Vitis vinifera DJ-1/PfpI domain-containing protein (VIT_04s0079g00800)

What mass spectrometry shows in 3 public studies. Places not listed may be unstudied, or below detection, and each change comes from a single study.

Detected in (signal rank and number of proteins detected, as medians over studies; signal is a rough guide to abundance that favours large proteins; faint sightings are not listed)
• berry skin — no. 260 of 940 (1 study)
• leaf (Vitis vinifera with Grapevine red blotch virus) — no. 660 of 3000 (1 study)
• leaf — no. 670 of 2900 (1 study)
• young leaf — no. 970 of 2400 (1 study)
• young leaf (Vitis vinifera with Grapevine red blotch virus) — no. 980 of 2400 (1 study)
• berry mesocarp — no. 880 of 1400 (1 study)
• leaf petiole (Vitis vinifera with Grapevine red blotch virus) — no. 2300 of 4000 (1 study)
• leaf petiole — no. 2500 of 3900 (1 study)

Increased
• veraison vs pre-veraison, in berry mesocarp of Niagara Rosada grapevine: 2.2-fold (n=3)
• post-veraison vs pre-veraison, in berry mesocarp of Niagara Rosada grapevine: 2.2-fold (n=3)